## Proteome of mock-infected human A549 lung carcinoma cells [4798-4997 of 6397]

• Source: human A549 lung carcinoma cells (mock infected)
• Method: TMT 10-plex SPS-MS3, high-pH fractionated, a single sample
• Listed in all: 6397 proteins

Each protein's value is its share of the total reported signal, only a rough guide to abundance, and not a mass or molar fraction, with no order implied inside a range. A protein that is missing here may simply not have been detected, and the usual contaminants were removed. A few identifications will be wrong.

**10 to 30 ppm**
• A1CF
• ABHD6
• ADAM15
• AFF1
• AGPAT1
• AGPAT3
• AKT3
• ALG13
• ALKBH6
• ANKIB1
• AP1G2
• ARB2A
• ARFRP1
• ARL8A
• ATF1
• ATL1
• BCAT1
• BCL10
• BCR
• BID
• C19orf25
• C5orf24
• C6orf47
• CCDC59
• CCNL1
• CD58
• CDK16
• CDKN1A
• CEP44
• CHSY1
• CHURC1
• CIAO2A
• CIAO2B
• CLGN
• COA1
• COQ7
• CRYL1
• CST3
• DAP
• DCAF10
• DESI1
• DGKA
• DIPK1A
• DNAJC30
• DNLZ
• DPYSL2
• DPYSL5
• DTL
• DTX3L
• DVL3
• EFNB1
• ELF1
• EMC6
• EPM2AIP1
• EPPK1
• EXT2
• FADD
• FANCG
• FARP2
• FER
• FGF2
• FHIP2B
• FOXA2
• FZD7
• GABARAP
• GCC1
• GCDH
• GDE1
• GLT8D1
• GMEB1
• GSE1
• HELB
• HGSNAT
• HOMER3
• HSD17B8
• HSPB8
• HTRA2
• ICE1
• IFT52
• IMP4
• ING4
• INPP5A
• INPP5D
• ITPKC
• JTB
• JUND
• KATNBL1
• LGALS3BP
• LIG4
• LMF2
• LTBP1
• MAP1LC3B2
• MAP3K2
• MARVELD2
• MBP
• MED31
• MICOS13
• MINDY3
• MIS12
• MSRB2
• MYO5C
• NCAPH2
• NCBP2AS2
• NGLY1
• NGRN
• NMNAT1
• NSD1
• OGFOD2
• OXR1
• P3H4
• PAXIP1
• PDE6D
• PDSS2
• PEX1
• PIK3CA
• PIK3CB
• PIKFYVE
• PISD
• PLD2
• PNMA2
• PODXL
• POLR2F
• PPP1R14B
• PPP3CB
• PTCD2
• PTK2B
• PTPRS
• RAD1
• RANBP6
• RASSF7
• RBL1
• REEP4
• RGPD5
• RIOX1
• RNF123
• RNF167
• RTL8C
• RUFY2
• SCO2
• SDHAF2
• SDK2
• SFXN4
• SH3RF1
• SIAE
• SIRT3
• SLC30A6
• SLC30A7
• SLC35A1
• SLC47A1
• SMARCC2
• SMYD3
• SOWAHC
• SP3
• SPTBN2
• STBD1
• STRA6
• STX16
• SUFU
• SUMF1
• SYF2
• SYNGR2
• TAF9
• TGFB2
• TIMM22
• TM4SF4
• TMCO3
• TMEM14C
• TMEM185B
• TMEM192
• TMEM41A
• TMEM68
• TNFRSF1A
• TPBG
• TRIM5
• TRIT1
• TRMT10A
• TRMT61A
• TRMU
• TRPT1
• TUBGCP4
• TUFT1
• UBA52
• UBL7
• USH1C
• UXS1
• VMA22
• VPS13B
• WASHC2A
• WDR59
• WWP1
• WWP2
• XPO6
• XXYLT1
• YIF1A
• ZBED1
• ZC3H12A
• ZHX2
• ZMIZ1
• ZMYM2
• ZYG11B